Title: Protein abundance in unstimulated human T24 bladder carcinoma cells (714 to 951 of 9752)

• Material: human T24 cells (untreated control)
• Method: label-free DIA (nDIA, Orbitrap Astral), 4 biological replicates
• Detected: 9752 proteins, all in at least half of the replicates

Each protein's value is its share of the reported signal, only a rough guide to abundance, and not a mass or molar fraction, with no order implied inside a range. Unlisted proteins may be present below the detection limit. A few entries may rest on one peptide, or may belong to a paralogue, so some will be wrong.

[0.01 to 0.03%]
symbol	accession	description
AARS1	P49588	Alanine--tRNA ligase, cytoplasmic
ACADVL	P49748	Very long-chain specific acyl-CoA dehydrogenase, mitochondrial
ACO1	P21399	Cytoplasmic aconitate hydratase
ACTR1A	P61163	Alpha-centractin
ADK	P55263	Adenosine kinase
AHCYL1	O43865	S-adenosylhomocysteine hydrolase-like protein 1
AIFM1	O95831	Apoptosis-inducing factor 1, mitochondrial
AIMP1	Q12904	Aminoacyl tRNA synthase complex-interacting multifunctional protein 1
AIMP2	Q13155	Aminoacyl tRNA synthase complex-interacting multifunctional protein 2
AK1	P00568	Adenylate kinase isoenzyme 1
AKR1C1	Q04828	Aldo-keto reductase family 1 member C1
ALDH18A1	P54886	Delta-1-pyrroline-5-carboxylate synthase
ALDH1A3	P47895	Retinaldehyde dehydrogenase 3
ALDH7A1	P49419	Alpha-aminoadipic semialdehyde dehydrogenase
ALYREF	Q86V81	THO complex subunit 4
ANP32A	P39687	Acidic leucine-rich nuclear phosphoprotein 32 family member A
ANXA11	P50995	Annexin A11
ANXA13	P27216	Annexin A13
ANXA8	P13928	Annexin A8
AP1B1	Q10567	AP-1 complex subunit beta-1
AP2A1	O95782	AP-2 complex subunit alpha-1
ARL1	P40616	ADP-ribosylation factor-like protein 1
ARL3	P36405	ADP-ribosylation factor-like protein 3
ARPC3	O15145	Actin-related protein 2/3 complex subunit 3
ASNS	P08243	Asparagine synthetase [glutamine-hydrolyzing]
ATP5MG	O75964	ATP synthase F(0) complex subunit g, mitochondrial
ATP5PF	P18859	ATP synthase peripheral stalk subunit F6, mitochondrial
BCLAF1	Q9NYF8	Bcl-2-associated transcription factor 1
BSG	P35613	Basigin
BTF3	P20290	Transcription factor BTF3
BUB3	O43684	Mitotic checkpoint protein BUB3
CACNG6	Q9BXT2	Voltage-dependent calcium channel gamma-6 subunit
CAPN2	P17655	Calpain-2 catalytic subunit
CAT	P04040	Catalase
CAV1	Q03135	Caveolin-1
CBX5	P45973	Chromobox protein homolog 5
CD63	P08962	CD63 antigen
CD9	P21926	CD9 antigen
CDC37	Q16543	Hsp90 co-chaperone Cdc37
CDK1	P06493	Cyclin-dependent kinase 1
CIRBP	Q14011	Cold-inducible RNA-binding protein
CNN3	Q15417	Calponin-3
COPE	O14579	Coatomer subunit epsilon
COPZ1	P61923	Coatomer subunit zeta-1
CPNE3	O75131	Copine-3
CRKL	P46109	Crk-like protein
CTSC	P53634	Dipeptidyl peptidase 1
CYC1	P08574	Cytochrome c1, heme protein, mitochondrial
CYFIP1	Q7L576	Cytoplasmic FMR1-interacting protein 1
CYFIP2	Q96F07	Cytoplasmic FMR1-interacting protein 2
CYRIB	Q9NUQ9	CYFIP-related Rac1 interactor B
DAD1	P61803	Dolichyl-diphosphooligosaccharide--protein glycosyltransferase subunit DAD1
DCTN2	Q13561	Dynactin subunit 2
DCTPP1	Q9H773	dCTP pyrophosphatase 1
DDX3X	O00571	ATP-dependent RNA helicase DDX3X
DDX50	Q9BQ39	ATP-dependent RNA helicase DDX50
DDX6	P26196	Probable ATP-dependent RNA helicase DDX6
DHX15	O43143	ATP-dependent RNA helicase DHX15
DNAJA1	P31689	DnaJ homolog subfamily A member 1
DNAJC9	Q8WXX5	DnaJ homolog subfamily C member 9
DNM1L	O00429	Dynamin-1-like protein
DNM2	P50570	Dynamin-2
DPM1	O60762	Dolichol-phosphate mannosyltransferase subunit 1
DUT	P33316	Deoxyuridine 5'-triphosphate nucleotidohydrolase, mitochondrial
EHD1	Q9H4M9	EH domain-containing protein 1
EHD3	Q9NZN3	EH domain-containing protein 3
EIF1AY	O14602	Eukaryotic translation initiation factor 1A, Y-chromosomal
EIF1B	O60739	Eukaryotic translation initiation factor 1b
EIF3D	O15371	Eukaryotic translation initiation factor 3 subunit D
EIF3H	O15372	Eukaryotic translation initiation factor 3 subunit H
EIF3L	Q9Y262	Eukaryotic translation initiation factor 3 subunit L
EIF4A3	P38919	Eukaryotic initiation factor 4A-III
EIF4G2	P78344	Eukaryotic translation initiation factor 4 gamma 2
EIF4H	Q15056	Eukaryotic translation initiation factor 4H
EIF5B	O60841	Eukaryotic translation initiation factor 5B
EPHA2	P29317	Ephrin type-A receptor 2
EPRS1	P07814	Bifunctional glutamate/proline--tRNA ligase
EPS8L2	Q9H6S3	Epidermal growth factor receptor kinase substrate 8-like protein 2
ERO1A	Q96HE7	ERO1-like protein alpha
ETFA	P13804	Electron transfer flavoprotein subunit alpha, mitochondrial
FARSB	Q9NSD9	Phenylalanine--tRNA ligase beta subunit
FKBP2	P26885	Peptidyl-prolyl cis-trans isomerase FKBP2
GARS1	P41250	Glycine--tRNA ligase
GDI1	P31150	Rab GDP dissociation inhibitor alpha
GLUD1	P00367	Glutamate dehydrogenase 1, mitochondrial
GNAS	Q5JWF2	Guanine nucleotide-binding protein G(s) subunit alpha isoforms XLas
GOT1	P17174	Aspartate aminotransferase, cytoplasmic
GPX1	P07203	Glutathione peroxidase 1
GRPEL1	Q9HAV7	GrpE protein homolog 1, mitochondrial
GSPT1	P15170	Eukaryotic peptide chain release factor GTP-binding subunit ERF3A
GSPT2	Q8IYD1	Eukaryotic peptide chain release factor GTP-binding subunit ERF3B
GTF2I	P78347	General transcription factor II-I
H1-0	P07305	Histone H1.0
HADH	Q16836	Hydroxyacyl-coenzyme A dehydrogenase, mitochondrial
HDGFL2	Q7Z4V5	Hepatoma-derived growth factor-related protein 2
HDLBP	Q00341	Vigilin
HIBADH	P31937	3-hydroxyisobutyrate dehydrogenase, mitochondrial
HINT1	P49773	Adenosine 5'-monophosphoramidase HINT1
HK1	P19367	Hexokinase-1
HLA-A	P04439	HLA class I histocompatibility antigen, A alpha chain
HNRNPF	P52597	Heterogeneous nuclear ribonucleoprotein F
HNRNPR	O43390	Heterogeneous nuclear ribonucleoprotein R
HNRNPUL2	Q1KMD3	Heterogeneous nuclear ribonucleoprotein U-like protein 2
IDE	P14735	Insulin-degrading enzyme
IGF2BP2	Q9Y6M1	Insulin-like growth factor 2 mRNA-binding protein 2
IKBIP	Q70UQ0	Inhibitor of nuclear factor kappa-B kinase-interacting protein
IMUP	Q9GZP8	Immortalization up-regulated protein
ISG15	P05161	Ubiquitin-like protein ISG15
ITGA3	P26006	Integrin alpha-3
KARS1	Q15046	Lysine--tRNA ligase
KPNA2	P52292	Importin subunit alpha-1
KTN1	Q86UP2	Kinectin
LARP1	Q6PKG0	La-related protein 1
LGALS3	P17931	Galectin-3
LIMA1	Q9UHB6	LIM domain and actin-binding protein 1
LMAN2	Q12907	Vesicular integral-membrane protein VIP36
LSM2	Q9Y333	U6 snRNA-associated Sm-like protein LSm2
LTA4H	P09960	Leukotriene A-4 hydrolase
LUC7L2	Q9Y383	Putative RNA-binding protein Luc7-like 2
MAGOHB	Q96A72	Protein mago nashi homolog 2
MAPK1	P28482	Mitogen-activated protein kinase 1
MCM2	P49736	DNA replication licensing factor MCM2
MCM3	P25205	DNA replication licensing factor MCM3
MGST1	P10620	Microsomal glutathione S-transferase 1
MKI67	P46013	Proliferation marker protein Ki-67
MOB1B	Q7L9L4	MOB kinase activator 1B
MVP	Q14764	Major vault protein
MYO1C	O00159	Unconventional myosin-Ic
MYPN	Q86TC9	Myopalladin
NAMPT	P43490	Nicotinamide phosphoribosyltransferase
NAT10	Q9H0A0	RNA cytidine acetyltransferase
NPM3	O75607	Nucleoplasmin-3
NSDHL	Q15738	Sterol-4-alpha-carboxylate 3-dehydrogenase, decarboxylating
NSFL1C	Q9UNZ2	NSFL1 cofactor p47
NUDT5	Q9UKK9	ADP-sugar pyrophosphatase
NUMA1	Q14980	Nuclear mitotic apparatus protein 1
OAT	P04181	Ornithine aminotransferase, mitochondrial
OXSR1	O95747	Serine/threonine-protein kinase OSR1
PAFAH1B3	Q15102	Platelet-activating factor acetylhydrolase IB subunit alpha1
PARP1	P09874	Poly [ADP-ribose] polymerase 1
PCDHB2	Q9Y5E7	Protocadherin beta-2
PCNP	Q8WW12	PEST proteolytic signal-containing nuclear protein
PDCD6	O75340	Programmed cell death protein 6
PDCD6IP	Q8WUM4	Programmed cell death 6-interacting protein
PDHA1	P08559	Pyruvate dehydrogenase E1 component subunit alpha, somatic form, mitochondrial
PDLIM5	Q96HC4	PDZ and LIM domain protein 5
PDLIM7	Q9NR12	PDZ and LIM domain protein 7
PEPD	P12955	Xaa-Pro dipeptidase
PFKL	P17858	ATP-dependent 6-phosphofructokinase, liver type
PFN2	P35080	Profilin-2
PGRMC2	O15173	Membrane-associated progesterone receptor component 2
PPP1CB	P62140	Serine/threonine-protein phosphatase PP1-beta catalytic subunit
PPP2CA	P67775	Serine/threonine-protein phosphatase 2A catalytic subunit alpha isoform
PRMT5	O14744	Protein arginine N-methyltransferase 5
PRPF6	O94906	Pre-mRNA-processing factor 6
PRPF8	Q6P2Q9	Pre-mRNA-processing-splicing factor 8
PRPS2	P11908	Ribose-phosphate pyrophosphokinase 2
PSMB4	P28070	Proteasome subunit beta type-4
PSMD1	Q99460	26S proteasome non-ATPase regulatory subunit 1
PSMD6	Q15008	26S proteasome non-ATPase regulatory subunit 6
PSMD7	P51665	26S proteasome non-ATPase regulatory subunit 7
PSMD8	P48556	26S proteasome non-ATPase regulatory subunit 8
PSMD9	O00233	26S proteasome non-ATPase regulatory subunit 9
PTPA	Q15257	Serine/threonine-protein phosphatase 2A activator
PUF60	Q9UHX1	Poly(U)-binding-splicing factor PUF60
RAB14	P61106	Ras-related protein Rab-14
RAB2A	P61019	Ras-related protein Rab-2A
RAD23A	P54725	UV excision repair protein RAD23 homolog A
RANGAP1	P46060	Ran GTPase-activating protein 1
RBM14	Q96PK6	RNA-binding protein 14
RCC1	P18754	Regulator of chromosome condensation
RCN1	Q15293	Reticulocalbin-1
RECQL	P46063	ATP-dependent DNA helicase Q1
REEP5	Q00765	Receptor expression-enhancing protein 5
RFC4	P35249	Replication factor C subunit 4
RPL34	P49207	Large ribosomal subunit protein eL34
RRM1	P23921	Ribonucleoside-diphosphate reductase large subunit
RRM2	P31350	Ribonucleoside-diphosphate reductase subunit M2
RSL1D1	O76021	Ribosomal L1 domain-containing protein 1
RTCB	Q9Y3I0	RNA-splicing ligase RtcB homolog
SAFB2	Q14151	Scaffold attachment factor B2
SAR1A	Q9NR31	Small COPII coat GTPase SAR1A
SEC31A	O94979	Protein transport protein Sec31A
SEPTIN2	Q15019	Septin-2
SERPINB6	P35237	Serpin B6
SF1	Q15637	Splicing factor 1
SF3A1	Q15459	Splicing factor 3A subunit 1
SF3A3	Q12874	Splicing factor 3A subunit 3
SLC1A5	Q15758	Neutral amino acid transporter B(0)
SLC25A1	P53007	Tricarboxylate transport protein, mitochondrial
SLC2A1	P11166	Solute carrier family 2, facilitated glucose transporter member 1
SNAP91	O60641	Clathrin coat assembly protein AP180
SNRNP70	P08621	U1 small nuclear ribonucleoprotein 70 kDa
SPCS3	P61009	Signal peptidase complex subunit 3
SQOR	Q9Y6N5	Sulfide:quinone oxidoreductase, mitochondrial
SRP14	P37108	Signal recognition particle 14 kDa protein
SRP9	P49458	Signal recognition particle 9 kDa protein
SRPRB	Q9Y5M8	Signal recognition particle receptor subunit beta
SRSF6	Q13247	Serine/arginine-rich splicing factor 6
SRSF9	Q13242	Serine/arginine-rich splicing factor 9
SSR4	P51571	Translocon-associated protein subunit delta
STOML2	Q9UJZ1	Stomatin-like protein 2, mitochondrial
STT3A	P46977	Dolichyl-diphosphooligosaccharide--protein glycosyltransferase subunit STT3A
SUGT1	Q9Y2Z0	Protein SGT1 homolog
TARDBP	Q13148	TAR DNA-binding protein 43
TECR	Q9NZ01	Very-long-chain enoyl-CoA reductase
TFG	Q92734	Protein TFG
TIA1	P31483	Cytotoxic granule associated RNA binding protein TIA1
TIMM13	Q9Y5L4	Mitochondrial import inner membrane translocase subunit Tim13
TMED10	P49755	Transmembrane emp24 domain-containing protein 10
TMED9	Q9BVK6	Transmembrane emp24 domain-containing protein 9
TMEM167A	Q8TBQ9	Protein kish-A
TMX1	Q9H3N1	Thioredoxin-related transmembrane protein 1
TNPO2	O14787	Transportin-2
TOMM34	Q15785	Mitochondrial import receptor subunit TOM34
TOMM40	O96008	Mitochondrial import receptor subunit TOM40 homolog
TOP2A	P11388	DNA topoisomerase 2-alpha
TPD52	P55327	Tumor protein D52
TPT1	P13693	Translationally-controlled tumor protein
TRA2B	P62995	Transformer-2 protein homolog beta
TSN	Q15631	Translin
TUBA4A	P68366	Tubulin alpha-4A chain
TUBB3	Q13509	Tubulin beta-3 chain
TUBB8	Q3ZCM7	Tubulin beta-8 chain
TWF1	Q12792	Twinfilin-1
TXNDC12	O95881	Thioredoxin domain-containing protein 12
TXNL1	O43396	Thioredoxin-like protein 1
U2SURP	O15042	U2 snRNP-associated SURP motif-containing protein
UBA2	Q9UBT2	SUMO-activating enzyme subunit 2
UBE2L3	P68036	Ubiquitin-conjugating enzyme E2 L3
UBE2N	P61088	Ubiquitin-conjugating enzyme E2 N
UBQLN2	Q9UHD9	Ubiquilin-2
UMPS	P11172	Uridine 5'-monophosphate synthase
VAMP3	Q15836	Vesicle-associated membrane protein 3
VARS1	P26640	Valine--tRNA ligase
VPS4B	O75351	Vacuolar protein sorting-associated protein 4B
XRN2	Q9H0D6	5'-3' exoribonuclease 2
YWHAG	P61981	14-3-3 protein gamma